## DYNLRB1 (Dynein light chain roadblock-type 1), Bos taurus

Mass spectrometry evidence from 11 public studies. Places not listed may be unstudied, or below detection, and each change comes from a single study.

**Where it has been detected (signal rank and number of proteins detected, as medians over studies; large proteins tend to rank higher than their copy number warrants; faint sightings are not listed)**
  8-12 cell embryo	no. 370 of 1600 (1 study)
  4-6 cell embryo	no. 410 of 1600 (1 study)
  embryo	no. 580 of 1700 (1 study)
  granulosa cells	no. 920 of 4100 (1 study)
  corpus luteum	no. 600 of 1700 (1 study)
  blastocyst	no. 820 of 2000 (1 study)
  cerebral cortex	no. 770 of 1200 (1 study)
  testis	no. 1500 of 4400 (1 study)
  arcuate nucleus	no. 1800 of 4300 (1 study)
  anterior pituitary	no. 1700 of 3800 (1 study)
  rumen epithelium	no. 1500 of 3000 (1 study)
  MDBK cells	no. 1900 of 3100 (1 study)
  MDBK cells (Bos taurus with Caprine alphaherpesvirus 1)	no. 2000 of 3100 (1 study)
  kidney	no. 2800 of 5200 (1 study)